Kcmf1 (E3 ubiquitin-protein ligase KCMF1) in Mus musculus

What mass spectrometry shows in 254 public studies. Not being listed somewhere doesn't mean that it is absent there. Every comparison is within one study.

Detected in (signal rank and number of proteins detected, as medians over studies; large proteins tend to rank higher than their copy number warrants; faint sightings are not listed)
  lung adenocarcinoma cells  rank 980 of 5500 (1 study)
  full-grown oocytes  rank 950 of 3400 (1 study)
  primary myoblasts  rank 1400 of 6000 (1 study)
  muscle stem cells  rank 1600 of 6900 (1 study)
  oocytes and preimplantation embryos  rank 1000 of 2600 (1 study)
  reticulocytes  rank 1000 of 2000 (1 study)
  late 2-cell embryo  rank 1900 of 5200 (2 studies, 1700 to 2100)
  mammary tumor cells  rank 1400 of 2700 (1 study)
  embryonic cerebral cortex  rank 2000 of 5300 (1 study)
  glomerulus  rank 2400 of 7400 (2 studies, 1500 to 3300)
  mast cells  rank 2400 of 6600 (1 study)
  intestinal crypts  rank 1900 of 4100 (1 study)
  ileum  rank 2400 of 6100 (1 study)
  activated CD4+ T cells  rank 2100 of 4600 (2 studies, 1700 to 2600)
  cortical neurons (Mus musculus with West Nile virus)  rank 2200 of 4800 (1 study)
  late 1-cell embryo  rank 2300 of 5200 (2 studies, 1600 to 2900)
  morula  rank 2100 of 4300 (2 studies)
  bone marrow inflammatory monocytes  rank 2600 of 6700 (1 study)
  distal colon  rank 2500 of 6000 (1 study)
  frontal cortex  rank 2400 of 5400 (2 studies, 2300 to 2500)
  proximal colon  rank 2500 of 5900 (1 study)
  cancer-associated fibroblasts  rank 2400 of 5500 (1 study)
  activated splenocytes  rank 2400 of 5000 (1 study)
  Ba/F3 cells  rank 2600 of 5700 (1 study)
  blastocyst  rank 2300 of 4400 (3 studies, 1700 to 3100)
  striatum  rank 2800 of 6500 (3 studies, 2500 to 3600)
  sciatic nerve  rank 2900 of 7200 (3 studies, 2800 to 4500)
  oocytes  rank 2100 of 3600 (3 studies, 470 to 2100)
  muscle  rank 2100 of 3500 (2 studies, 1800 to 2300)
  pancreas  rank 3100 of 7900 (1 study)
  lung tumor  rank 2600 of 5500 (1 study)
  Pfa1 cells  rank 2300 of 4100 (1 study)
  right ventricle  rank 2700 of 5100 (1 study)
  bEnd.3 cells  rank 2800 of 5600 (1 study)
  small cell lung cancer cells  rank 2900 of 5700 (1 study)
  C2C12 myotubes  rank 2800 of 5300 (2 studies, 2300 to 3300)
  pancreatic islets  rank 3500 of 8400 (3 studies, 3200 to 3700)
  MII oocytes  rank 2800 of 5200 (2 studies, 2300 to 3300)
  granulosa cells  rank 2200 of 3200 (1 study)
  immortalized bone marrow-derived macrophages  rank 2900 of 5700 (2 studies, 2000 to 3800)
  pancreatic cancer cells  rank 3300 of 7100 (1 study)
  posterior presomitic mesoderm  rank 3300 of 7400 (1 study)
  thoracic aorta  rank 3500 of 7900 (1 study)
  somites  rank 3400 of 7500 (1 study)
  dentate gyrus  rank 2700 of 4700 (1 study)
  MutuDC cells  rank 3100 of 6400 (1 study)
  hippocampal neurons  rank 3400 of 7300 (2 studies, 2300 to 4400)
  left ventricle  rank 2800 of 4900 (1 study)
  hippocampus  rank 3100 of 5900 (6 studies, 2300 to 3800)
  liver  rank 3200 of 6200 (25 studies, middle half 2800 to 4300)
  NIH-3T3 cells  rank 3100 of 5700 (3 studies, 2900 to 3500)
  astrocytes  rank 3200 of 6100 (1 study)
  osteoclasts  rank 2400 of 3400 (1 study)
  heart  rank 2500 of 3700 (5 studies, 1000 to 2900)
  tenocytes  rank 3200 of 6200 (1 study)
  iKras PDAC cells  rank 3000 of 5100 (1 study)
  Th2 cells  rank 3500 of 7200 (2 studies, 3000 to 4000)
  BMA3.1A7 cells  rank 3100 of 5500 (1 study)
  primary neurons  rank 4000 of 9200 (1 study)
  anterior presomitic mesoderm  rank 3600 of 7500 (1 study)
  cecum  rank 2700 of 4200 (1 study)
  embryonic fibroblasts  rank 3500 of 6900 (11 studies, middle half 2500 to 4800)
  bone marrow-derived macrophages  rank 3200 of 5600 (6 studies, 1700 to 5200)
  bone marrow monocytes  rank 2800 of 4200 (1 study)
  naive CD4+ T cells  rank 2800 of 4200 (2 studies, 2400 to 3100)
  round spermatids  rank 3400 of 6100 (2 studies, 3100 to 3600)
  fibroblasts  rank 3000 of 4800 (1 study)
  testis  rank 4000 of 8500 (4 studies, 3200 to 5100)
  cultured microglia  rank 3700 of 7000 (1 study)
  CD4+ T cells  rank 3700 of 7400 (3 studies, 2700 to 3900)
  thalamus  rank 4100 of 8800 (1 study)
  nucleus pulposus  rank 2800 of 4300 (1 study)
  CLU177 cells  rank 2800 of 4100 (1 study)
  neural stem cells  rank 3400 of 6000 (2 studies, 2100 to 4700)
  spinal cord macrophages  rank 4000 of 8400 (1 study)
  gastrocnemius muscle  rank 3000 of 4700 (2 studies, 2800 to 3300)
  hepatocytes  rank 3400 of 5800 (2 studies, 2300 to 4400)
  embryonic stem cells  rank 3500 of 6200 (10 studies, middle half 2600 to 3800)
  mIMCD-3 cells  rank 3000 of 4700 (1 study)
  right atrium  rank 3300 of 5500 (1 study)
  heart left ventricle  rank 3100 of 4700 (2 studies, 2900 to 3200)
  cerebellum  rank 3600 of 6600 (3 studies, 2300 to 3700)
  retinal progenitor cells  rank 3100 of 4700 (1 study)
  kidney medullary cells  rank 2900 of 4200 (1 study)
  spermatogonia  rank 3900 of 7300 (1 study)
  LLC cells  rank 3400 of 5500 (1 study)
  gastruloids  rank 3400 of 5500 (1 study)
  dorsal root ganglion  rank 4300 of 8800 (2 studies, 4200 to 4500)
  E0771 cells  rank 3600 of 6000 (1 study)
  RAW264.7 cells  rank 3700 of 6200 (1 study)
  epididymal white adipose tissue  rank 3800 of 6700 (2 studies, 3600 to 4000)
  BV-2 cells  rank 4000 of 7100 (2 studies, 3400 to 4600)
  left atrium  rank 3500 of 5500 (1 study)
  cytotoxic T cells  rank 3800 of 6600 (3 studies, 3500 to 4700)
  CGR8 cells  rank 3700 of 6000 (1 study)
  soleus muscle  rank 3400 of 5100 (2 studies, 3200 to 3500)
  CD8 T cells  rank 4000 of 7100 (6 studies, 2300 to 4600)
  brain  rank 3700 of 5900 (16 studies, middle half 2900 to 4100)
  podocytes  rank 4100 of 7400 (1 study)
  T cells  rank 4100 of 7400 (1 study)
  corpus callosum  rank 3400 of 5100 (2 studies, 2800 to 4000)
  cortical neurons  rank 3600 of 5800 (6 studies, 2100 to 4700)
  spermatocytes  rank 4000 of 7000 (1 study)
  forearm bone  rank 3800 of 6400 (1 study)
  subcutaneous adipose tissue  rank 3800 of 6200 (2 studies, 2300 to 5300)
  diaphragm  rank 3800 of 6100 (1 study)
  LM3 cells  rank 3700 of 5800 (1 study)
  visceral adipose tissue  rank 3900 of 6300 (2 studies, 2400 to 5400)
  Hepa 1-6 cells  rank 3800 of 6100 (2 studies, 2400 to 5300)
  colon epithelial cells  rank 4100 of 6800 (1 study)
  pericytes  rank 3500 of 5000 (1 study)
  prefrontal cortex  rank 4000 of 6400 (1 study)
  skin fibroblasts  rank 3700 of 5400 (1 study)
  MIN6 cells  rank 4600 of 8300 (1 study)
  blood progenitor cells  rank 4600 of 8300 (1 study)
  brown adipose tissue  rank 4200 of 7000 (2 studies, 3900 to 4500)
  embryo head  rank 4300 of 7400 (1 study)
  kidney  rank 4300 of 7300 (4 studies, 4100 to 5800)
  γδT17 cells  rank 4000 of 6100 (1 study)
  B16 cells  rank 3800 of 5600 (1 study)
  lung  rank 4100 of 6500 (10 studies, middle half 3200 to 4600)
  brain endothelial cells  rank 3800 of 5500 (3 studies, 2100 to 5000)
  IMG microglial cells  rank 4600 of 7700 (2 studies, 4300 to 5000)
  cerebral cortex  rank 4400 of 7000 (3 studies, 1900 to 5800)
  J774A.1 cells  rank 4100 of 5900 (1 study)
  lung fibroblasts  rank 4500 of 7100 (1 study)
  intestinal epithelial cells  rank 4500 of 7300 (1 study)
  stomach  rank 4700 of 7700 (1 study)
  ovary  rank 4400 of 6900 (2 studies, 4000 to 4900)
  pluripotent stem cells  rank 4500 of 7000 (1 study)
  hypothalamus  rank 4600 of 7100 (2 studies, 4400 to 4700)
  C2C12 cells  rank 4600 of 7200 (1 study)
  intestine  rank 4800 of 7800 (2 studies)
  femur  rank 4300 of 6200 (1 study)
  retina  rank 4400 of 6500 (2 studies, 3800 to 5100)
  skeletal muscle  rank 4900 of 7500 (2 studies, 4300 to 5400)
  ML-1 cells  rank 4700 of 7100 (1 study)
  microglia  rank 4700 of 7000 (5 studies, 3500 to 4900)
  spleen  rank 5300 of 8200 (2 studies, 5200 to 5400)
  colon  rank 5600 of 8800 (3 studies, 890 to 6500)
  glomeruli  rank 6000 of 9700 (1 study)

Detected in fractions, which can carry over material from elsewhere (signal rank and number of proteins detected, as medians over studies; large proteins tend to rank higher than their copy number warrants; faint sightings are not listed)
  cortical neuron neurites, neurites  rank 1300 of 4500 (1 study)
  bone marrow, cytoplasm  rank 2100 of 8000 (1 study)
  kidney, nuclear extract  rank 2100 of 7200 (1 study)

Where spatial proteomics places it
  cytoplasm  liver

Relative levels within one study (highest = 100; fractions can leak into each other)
  late 1-cell embryo 100, late 2-cell embryo 94, 4-cell embryo 85, morula 76, down to blastocyst 46
  fractions of neural stem cells: cytosol 100, whole 58, nucleus 18

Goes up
  leukemia with heterozygous mutant IL7R vs control pro/pre-B cells — sorted CD45-intermediate B220-intermediate IgM-negative pro- and pre-B cell precursors from bone marrow of mice — 3.2× (n=3)
  leukemia with homozygous mutant IL7R vs control pro/pre-B cells — sorted CD45-intermediate B220-intermediate IgM-negative pro- and pre-B cell precursors from bone marrow of mice — 2.5× (n=3)
  CD3/CD28 stimulation for 48 h vs not stimulated, Foxk1 knockout — CD8+ T cells from wild-type mice — 1.6× (n=4)
  hepatocyte-specific Atg7 knockout vs control — cytoplasmic fraction of livers from 3-month-old C57BL/6 mice — 5.9×
  high-fat diet vs normal chow diet — liver of mice — 1.5× (n=8)
  Neisseria OMVs (50 µg/mL, 24 h) vs PBS — mouse macrophages in culture — 2.1× (n=3)
  valinomycin vs vehicle — mouse NIH-3T3 fibroblasts — quantified only in Valinomycin (n=3)
  postnatal day 5 vs day 2 — oocytes isolated from mouse ovaries — 2× (n=6)
  14-week-old vs 4-week-old females — paw skin (dermis and epidermis) of C57BL/6J mice — 2× (n=4)

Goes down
  activated vs naive — primary B cells from mouse lymph nodes — 3.3× (n=3)
  anti-CD40 (40 h) vs naive — B cells purified from lymph nodes of adult C57BL/6 mice — 1.5× (n=3)
  anti-IgM (40 h) vs naive — B cells purified from lymph nodes of adult C57BL/6 mice — 1.7× (n=3)
  anti-IgM + anti-CD40 (40 h) vs naive — B cells purified from lymph nodes of adult C57BL/6 mice — 1.8× (n=3)
  anti-IgM + IL-4 (40 h) vs naive — B cells purified from lymph nodes of adult C57BL/6 mice — 2.1× (n=3)
  wild-type C. rodentium-attached cells (6 dpi) vs uninfected — EpCAM+ colonic epithelial cells sorted from distal colon of C57BL/6 mice — 1.3× (n=3)
  CRM12 C. rodentium-attached cells (6 dpi) vs uninfected — EpCAM+ colonic epithelial cells sorted from distal colon of C57BL/6 mice — 1.4× (n=3)
  CYLD-deficient vs wild-type, day 4 of reprogramming — mouse embryonic fibroblasts and early iPSC colonies during reprogramming with Yamanaka factors — 1.7× (n=3)
  SEKI melanoma xenograft cachexia vs tumour-free controls, males — liver of BALB/c nude mice — 1.3× (n=2)
  osmotic stress (sucrose 450 mosm/L, 24 h) vs control medium, both mock transfected — mouse embryonic fibroblast (MEF) cells — 2.7× (n=5)
  osmotic stress (sucrose 450 mosm/L, 24 h) vs control medium, both Bpgm knockdown — mouse embryonic fibroblast (MEF) cells — 2.2× (n=5)
  24 h 2D culture of primary hepatocytes vs whole liver — primary hepatocytes isolated from liver of adult male C57BL/6NTac mice and 2D-cultured vs liver of adult male C57BL/6NTac mice — 6.1× (n=8)
  early diplotene vs late pachytene spermatocytes — sorted male germ cells from mouse testis — 1.6× (n=3)
  human aromatase overexpression (AROM+) vs wild type — testis of 11-month-old male mice — 1.9× (n=3)
  Mov10l1 conditional knockout vs littermate control — testes of adult mice — 1.8× (n=5)

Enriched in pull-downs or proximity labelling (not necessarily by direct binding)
  anti-EZH2 pull-down vs IgG control — immunoprecipitates from the cytoplasmic fraction of mouse B16 melanoma cells — quantified only in EZH2 IP (n=3)
  FLAG-Eif4a2 PTC pull-down vs empty FLAG vector — anti-FLAG pull-downs from Eif4a2-knockout mouse embryonic stem cells — quantified only in Eif4a2 PTC (n=3)
  TRIB3-tGFP pull-down vs tGFP alone — TurboGFP-Trap pull-downs from mouse IBA brown pre-adipocyte cells with doxycycline-inducible tGFP constructs — 2.1× (n=3)
  TMEM192-3xHA anti-HA LysoIP vs untagged background, cells expressing human APOE4 — anti-HA lysosome immunoprecipitates from mouse Neuro-2a neuroblastoma cells — 12× (n=3)

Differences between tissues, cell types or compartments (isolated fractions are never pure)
  isolated brain endothelial cells vs full brain tissue — Mus musculus — 1.9× lower (n=4)
  distal vs proximal colon epithelium — Mus musculus — 1.7× lower (n=4)
  kidney vs brain — Mus musculus — 1.3× lower (n=2)
  left atrium vs left ventricle — heart tissue of mice — 1.6× lower (n=3)
  nucleus vs whole cell input — mouse neural stem cells — 3.2× lower (n=4)
  nucleus vs cytosol — mouse neural stem cells — 5.4× lower (n=4)